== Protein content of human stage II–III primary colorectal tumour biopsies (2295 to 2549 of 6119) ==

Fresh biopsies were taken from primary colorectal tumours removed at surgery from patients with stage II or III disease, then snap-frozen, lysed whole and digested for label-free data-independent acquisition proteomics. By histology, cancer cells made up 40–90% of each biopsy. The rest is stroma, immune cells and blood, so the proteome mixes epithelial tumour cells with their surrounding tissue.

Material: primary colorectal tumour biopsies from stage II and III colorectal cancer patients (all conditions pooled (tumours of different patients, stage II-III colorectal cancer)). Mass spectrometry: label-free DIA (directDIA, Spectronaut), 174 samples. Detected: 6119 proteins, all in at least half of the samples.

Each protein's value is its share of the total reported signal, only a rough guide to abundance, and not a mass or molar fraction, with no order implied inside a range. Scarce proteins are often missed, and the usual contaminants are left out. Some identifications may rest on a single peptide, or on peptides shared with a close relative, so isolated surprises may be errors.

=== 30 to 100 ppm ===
gene_name,description
A1CF,APOBEC1 complementation factor
ABAT,"4-aminobutyrate aminotransferase, mitochondrial"
ABCC3,ATP-binding cassette sub-family C member 3
ABCE1,ATP-binding cassette sub-family E member 1
ABR,Active breakpoint cluster region-related protein
ACAP1,"Arf-GAP with coiled-coil, ANK repeat and PH domain-containing protein 1"
ACAT2,"Acetyl-CoA acetyltransferase, cytosolic"
ACOT8,Acyl-coenzyme A thioesterase 8
ACOT9,"Acyl-coenzyme A thioesterase 9, mitochondrial"
ACTR10,Actin-related protein 10
ADGB,Androglobin
ADSL,Adenylosuccinate lyase
AKAP1,"A-kinase anchor protein 1, mitochondrial"
AMACR,Alpha-methylacyl-CoA racemase
AMPD2,AMP deaminase 2
ANLN,Anillin
AP5M1,AP-5 complex subunit mu-1
APOA2,Apolipoprotein A-II
ARF5,ADP-ribosylation factor 5
ARHGEF2,Rho guanine nucleotide exchange factor 2
ARMCX3,Armadillo repeat-containing X-linked protein 3
ASMTL,Probable bifunctional dTTP/UTP pyrophosphatase/methyltransferase protein
ATG7,Ubiquitin-like modifier-activating enzyme ATG7
ATP2B3,Plasma membrane calcium-transporting ATPase 3
ATP6V1C1,V-type proton ATPase subunit C 1
ATP6V1G1,V-type proton ATPase subunit G 1
BMS1,Ribosome biogenesis protein BMS1 homolog
BNIP3L/BNIP3,BCL2/adenovirus E1B 19 kDa protein-interacting protein 3-like
BRI3BP,BRI3-binding protein
BTF3L4,Transcription factor BTF3 homolog 4
C15orf40,UPF0235 protein C15orf40
C2,Complement C2
CAMK2G,Calcium/calmodulin-dependent protein kinase type II subunit gamma
CAMKK2,Calcium/calmodulin-dependent protein kinase kinase 2
CASP6,Caspase-6
CBX5,Chromobox protein homolog 5
CD9,CD9 antigen
CDC23,Cell division cycle protein 23 homolog
CDC42BPB,Serine/threonine-protein kinase MRCK beta
CHLSN,Protein cholesin
CHMP3,Charged multivesicular body protein 3
CLPTM1L,Lipid scramblase CLPTM1L
CNNM4,Metal transporter CNNM4
CNOT9,CCR4-NOT transcription complex subunit 9
COG7,Conserved oligomeric Golgi complex subunit 7
COL11A1,Collagen alpha-1(XI) chain
COX20,"Cytochrome c oxidase assembly protein COX20, mitochondrial"
CRELD1,Protein disulfide isomerase CRELD1
CSDE1,Cold shock domain-containing protein E1
CSNK2A2,Casein kinase II subunit alpha'
CSPG4,Chondroitin sulfate proteoglycan 4
CTNNBL1,Beta-catenin-like protein 1
CTSA,Lysosomal protective protein
CTSZ,Cathepsin Z
CUL4A,Cullin-4A
CXADR,Coxsackievirus and adenovirus receptor
CYP20A1,Cytochrome P450 20A1
CYP3A5,Cytochrome P450 3A5
CYP4F12,Cytochrome P450 4F12
DCTN2,Dynactin subunit 2
DDX1,ATP-dependent RNA helicase DDX1
DDX54,ATP-dependent RNA helicase DDX54
DHX29,ATP-dependent RNA helicase DHX29
DHX36,ATP-dependent DNA/RNA helicase DHX36
DIAPH2,Protein diaphanous homolog 2
DIS3,Exosome complex exonuclease RRP44
DNAJA1,DnaJ homolog subfamily A member 1
DNAJC16,DnaJ homolog subfamily C member 16
DNAJC9,DnaJ homolog subfamily C member 9
DOCK1,Dedicator of cytokinesis protein 1
DPP9,Dipeptidyl peptidase 9
DTD1,D-aminoacyl-tRNA deacylase 1
DYSF,Dysferlin
ELOC,Elongin-C
ELP1,Elongator complex protein 1
ELP3,Elongator complex protein 3
ESYT2,Extended synaptotagmin-2
EXOC8,Exocyst complex component 8
EXOSC4,Exosome complex component RRP41
F13A1,Coagulation factor XIII A chain
FAM98B,Protein FAM98B
FHL1,Four and a half LIM domains protein 1
FKBP10,Peptidyl-prolyl cis-trans isomerase FKBP10
FMNL1,Formin-like protein 1
FNTA,Protein farnesyltransferase/geranylgeranyltransferase type-1 subunit alpha
FOCAD,Focadhesin
GALNT7,N-acetylgalactosaminyltransferase 7
GBP1,Guanylate-binding protein 1
GMPR2,GMP reductase 2
GMPS,GMP synthase [glutamine-hydrolyzing]
GNAQ,Guanine nucleotide-binding protein G(q) subunit alpha
GNB1,Guanine nucleotide-binding protein G(I)/G(S)/G(T) subunit beta-1
GNG5,Guanine nucleotide-binding protein G(I)/G(S)/G(O) subunit gamma-5
GOLM1,Golgi membrane protein 1
GOLT1B,Vesicle transport protein GOT1B
GPX4,Phospholipid hydroperoxide glutathione peroxidase GPX4
H6PD,GDH/6PGL endoplasmic bifunctional protein
HDAC6,Protein deacetylase HDAC6
HEPH,Hephaestin
HIBCH,"3-hydroxyisobutyryl-CoA hydrolase, mitochondrial"
HSBP1,Heat shock factor-binding protein 1
HTRA2,"Serine protease HTRA2, mitochondrial"
IGHG3,Immunoglobulin heavy constant gamma 3
IKBIP,Inhibitor of nuclear factor kappa-B kinase-interacting protein
IKBKB,Inhibitor of nuclear factor kappa-B kinase subunit beta
ILKAP,Integrin-linked kinase-associated serine/threonine phosphatase 2C
IMP3,U3 small nucleolar ribonucleoprotein protein IMP3
IST1,IST1 homolog
KIF4A,Chromosome-associated kinesin KIF4A
KYAT3,Kynurenine--oxoglutarate transaminase 3
LAD1,Ladinin-1
LIMA1,LIM domain and actin-binding protein 1
LIMS1,LIM and senescent cell antigen-like-containing domain protein 1
LIPA,Lysosomal acid lipase/cholesteryl ester hydrolase
LMCD1,LIM and cysteine-rich domains protein 1
LMTK2,Serine/threonine-protein kinase LMTK2
LRRFIP1,Leucine-rich repeat flightless-interacting protein 1
LTBP1,Latent-transforming growth factor beta-binding protein 1
LUZP1,Leucine zipper protein 1
LYN,Tyrosine-protein kinase Lyn
MAGI3,"Membrane-associated guanylate kinase, WW and PDZ domain-containing protein 3"
MAIP1,"m-AAA protease-interacting protein 1, mitochondrial"
MAP7D1,MAP7 domain-containing protein 1
MAPK13,Mitogen-activated protein kinase 13
METTL17,"Ribosome assembly protein METTL17, mitochondrial"
MGAT1,"Alpha-1,3-mannosyl-glycoprotein 2-beta-N-acetylglucosaminyltransferase"
MICAL1,[F-actin]-monooxygenase MICAL1
MICOS13,MICOS complex subunit MIC13
MPP1,55 kDa erythrocyte membrane protein
MRPL20,Large ribosomal subunit protein bL20m
MRPL21,Large ribosomal subunit protein bL21m
MRPL46,Large ribosomal subunit protein mL46
MRPL9,Large ribosomal subunit protein bL9m
MRPS10,Small ribosomal subunit protein uS10m
MRPS22,Small ribosomal subunit protein mS22
MRPS26,Small ribosomal subunit protein mS26
MRPS6,Small ribosomal subunit protein bS6m
MYO1A,Unconventional myosin-Ia
NAGA,Alpha-N-acetylgalactosaminidase
NAPG,Gamma-soluble NSF attachment protein
NBAS,NBAS subunit of NRZ tethering complex
NELFE,Negative elongation factor E
NFS1,Cysteine desulfurase
NFU1,"NFU1 iron-sulfur cluster scaffold homolog, mitochondrial"
NHLRC2,NHL repeat-containing protein 2
NIP7,60S ribosome subunit biogenesis protein NIP7 homolog
NIPSNAP2,Protein NipSnap homolog 2
NOA1,Nitric oxide-associated protein 1
NOSTRIN,Nostrin
NUB1,NEDD8 ultimate buster 1
NUBP2,Cytosolic Fe-S cluster assembly factor NUBP2
NUDCD1,NudC domain-containing protein 1
NUDT16L1,Tudor-interacting repair regulator protein
NUP133,Nuclear pore complex protein Nup133
OGA,Protein O-GlcNAcase
OGDH,2-oxoglutarate dehydrogenase complex component E1
OPA1,"Dynamin-like GTPase OPA1, mitochondrial"
ORC2,Origin recognition complex subunit 2
OSBPL8,Oxysterol-binding protein-related protein 8
OXCT1,"Succinyl-CoA:3-ketoacid coenzyme A transferase 1, mitochondrial"
P4HA1,Prolyl 4-hydroxylase subunit alpha-1
PADI4,Protein-arginine deiminase type-4
PAPOLA,Poly(A) polymerase alpha
PARP14,Protein mono-ADP-ribosyltransferase PARP14
PBLD,Phenazine biosynthesis-like domain-containing protein
PDK1,"[Pyruvate dehydrogenase (acetyl-transferring)] kinase isozyme 1, mitochondrial"
PDLIM3,PDZ and LIM domain protein 3
PDPK1/PDPK2P,3-phosphoinositide-dependent protein kinase 1
PEF1,Peflin
PGM2L1,"Glucose 1,6-bisphosphate synthase"
PICK1,PRKCA-binding protein
PIGS,GPI-anchor transamidase component PIGS
PKLR,Pyruvate kinase PKLR
PLIN2,Perilipin-2
PLOD2,"Procollagen-lysine,2-oxoglutarate 5-dioxygenase 2"
PLXNB2,Plexin-B2
PML,Protein PML
POTEJ,POTE ankyrin domain family member J
PPIF,"Peptidyl-prolyl cis-trans isomerase F, mitochondrial"
PPIL3,Peptidyl-prolyl cis-trans isomerase-like 3
PPP3R1,Calcineurin subunit B type 1
PRELP,Prolargin
PRKAA1,5'-AMP-activated protein kinase catalytic subunit alpha-1
PRMT1,Protein arginine N-methyltransferase 1
PSMB7,Proteasome subunit beta type-7
PSMD4,26S proteasome non-ATPase regulatory subunit 4
PSMG1,Proteasome assembly chaperone 1
PTPN11,Tyrosine-protein phosphatase non-receptor type 11
QNG1,Queuosine 5'-phosphate N-glycosylase/hydrolase
RANGAP1,Ran GTPase-activating protein 1
RAVER1,Ribonucleoprotein PTB-binding 1
RBM47,RNA-binding protein 47
RFC4,Replication factor C subunit 4
RFC5,Replication factor C subunit 5
RHEB,GTP-binding protein Rheb
RHPN2,Rhophilin-2
RIPK1,Receptor-interacting serine/threonine-protein kinase 1
RNASET2,Ribonuclease T2
RPAP3,RNA polymerase II-associated protein 3
RPE,Ribulose-phosphate 3-epimerase
RRM1,Ribonucleoside-diphosphate reductase large subunit
RTF1,RNA polymerase-associated protein RTF1 homolog
RTKN,Rhotekin
RTRAF,"RNA transcription, translation and transport factor protein"
SAMM50,Sorting and assembly machinery component 50 homolog
SEC13,Protein SEC13 homolog
SEC24B,Protein transport protein Sec24B
SEC24D,Protein transport protein Sec24D
SERPINF2,Alpha-2-antiplasmin
SF3B4,Splicing factor 3B subunit 4
SHMT1,"Serine hydroxymethyltransferase, cytosolic"
SLC25A22,Mitochondrial glutamate carrier 1
SLC25A36,Solute carrier family 25 member 36
SLC27A4,Long-chain fatty acid transport protein 4
SLC7A1,High affinity cationic amino acid transporter 1
SMAD2,Mothers against decapentaplegic homolog 2
SMCHD1,Structural maintenance of chromosomes flexible hinge domain-containing protein 1
SNRNP70,U1 small nuclear ribonucleoprotein 70 kDa
SORBS2,Sorbin and SH3 domain-containing protein 2
SPAG9,C-Jun-amino-terminal kinase-interacting protein 4
SPG11,Spatacsin
SRP54,Signal recognition particle subunit SRP54
STK10,Serine/threonine-protein kinase 10
STX12,Syntaxin-12
SULT1A3/SULT1A4,Sulfotransferase 1A3
SYNGR2,Synaptogyrin-2
TARS2,"Threonine--tRNA ligase, mitochondrial"
TBL1XR1,F-box-like/WD repeat-containing protein TBL1XR1
TBL2,Transducin beta-like protein 2
TCEA1,Transcription elongation factor A protein 1
TDP2,Tyrosyl-DNA phosphodiesterase 2
TFIP11,Tuftelin-interacting protein 11
TIMM8B,Mitochondrial import inner membrane translocase subunit Tim8 B
TIPRL,TIP41-like protein
TJP2,Tight junction protein 2
TJP3,Tight junction protein ZO-3
TMCO1,Calcium load-activated calcium channel
TOMM34,Mitochondrial import receptor subunit TOM34
TRAPPC10,Trafficking protein particle complex subunit 10
TRIM2,Tripartite motif-containing protein 2
TRIM21,E3 ubiquitin-protein ligase TRIM21
TRIP12,E3 ubiquitin-protein ligase TRIP12
TSTD1,Thiosulfate:glutathione sulfurtransferase
TTC39B,Tetratricopeptide repeat protein 39B
UBA5,Ubiquitin-like modifier-activating enzyme 5
UGT1A10,UDP-glucuronosyltransferase 1A10
UNC45A,Protein unc-45 homolog A
USP15,Ubiquitin carboxyl-terminal hydrolase 15
UTP14A,U3 small nucleolar RNA-associated protein 14 homolog A
VIP,VIP peptides
VRK2,Serine/threonine-protein kinase VRK2
WASHC5,WASH complex subunit 5
WDR12,Ribosome biogenesis protein WDR12
WNK1,Serine/threonine-protein kinase WNK1
ZNF638,Zinc finger protein 638